# MLCL 18:1_18:1_18:1

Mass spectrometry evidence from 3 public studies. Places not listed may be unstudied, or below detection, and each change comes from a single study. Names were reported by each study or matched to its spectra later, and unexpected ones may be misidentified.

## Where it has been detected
* cerebrum (Mus musculus) [2 studies]
* spinal cord (Mus musculus) [1 study]

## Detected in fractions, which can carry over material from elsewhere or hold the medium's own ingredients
* frontal cortex, extracellular vesicles (Homo sapiens) [1 study]